# Aedes aegypti 5577478, Ribosomal protein

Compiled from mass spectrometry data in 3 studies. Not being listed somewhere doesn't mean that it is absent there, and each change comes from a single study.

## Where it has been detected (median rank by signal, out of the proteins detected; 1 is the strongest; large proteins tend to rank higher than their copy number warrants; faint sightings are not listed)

* larva; no. 130 of 860 (1 study)
* Aag-2 cells (Aedes aegypti with Chikungunya virus); no. 170 of 1300 (1 study)
* Aag-2 cells; no. 180 of 1400 (1 study)
* embryo (Aedes aegypti with Wolbachia pipientis); no. 210 of 1000 (1 study)
* testis (Aedes aegypti with Wolbachia pipientis); no. 510 of 2400 (1 study)